**Intracellular positive-mode metabolites in human BT-474 breast cancer cells after 24 h of 100 µM C75 versus vehicle**

C75 is a synthetic lactone used as a fatty acid synthase inhibitor. At high concentrations it has other reported effects on lipid metabolism. The study behind these data reports that several commonly used FASN inhibitors do not reproduce the metabolic signature of FASN inhibition, such as accumulation of malonyl-CoA. BT-474 breast cancer cells were given 100 µM C75 or DMSO for 24 h. Cell extracts were measured by targeted HILIC tandem mass spectrometry in positive ion mode, covering amino acids, cofactors and vitamins.

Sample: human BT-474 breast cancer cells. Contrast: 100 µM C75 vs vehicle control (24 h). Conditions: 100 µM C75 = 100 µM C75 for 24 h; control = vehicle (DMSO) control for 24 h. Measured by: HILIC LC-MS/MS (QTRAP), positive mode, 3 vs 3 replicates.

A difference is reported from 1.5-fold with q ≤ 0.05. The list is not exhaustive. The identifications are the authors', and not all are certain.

Of 36 compounds compared, 3 were higher and none lower in “100 µM C75” than in “control”.

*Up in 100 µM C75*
Biotin: 2×, 3/3 agree; Pantothenic acid: 1.7×, 3/3 agree; Cyanocobalamin: 1.7×, 3/3 agree.

The three metabolites listed as rising are all medium-supplied vitamins. Biotin is the cofactor of acetyl-CoA carboxylase, which makes malonyl-CoA for fatty acid synthesis; pantothenic acid is the precursor of coenzyme A; and cyanocobalamin is vitamin B12. Human cells cannot make these vitamins, so the rise must reflect altered uptake, retention or use.